## DNAJB4, DnaJ heat shock protein family (Hsp40) member B4, Equus caballus [F6PM07]

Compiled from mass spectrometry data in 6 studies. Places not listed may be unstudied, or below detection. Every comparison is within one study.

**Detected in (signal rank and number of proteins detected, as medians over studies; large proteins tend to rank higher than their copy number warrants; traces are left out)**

• right ventricle: no. 1400 of 4600 (1 study)
• myofibroblasts: no. 1300 of 3200 (1 study)
• left atrium: no. 1300 of 3100 (3 studies, 1100 to 1900)
• left ventricle: no. 1500 of 3600 (2 studies, 1300 to 1600)
• common digital extensor tendon: no. 1600 of 3800 (1 study)
• right atrium: no. 1600 of 3900 (2 studies, 1400 to 1900)
• superficial digital flexor tendon: no. 1800 of 4600 (1 study)
• articular cartilage: no. 1500 of 3000 (1 study)
• deep digital flexor tendon: no. 1700 of 3900 (1 study)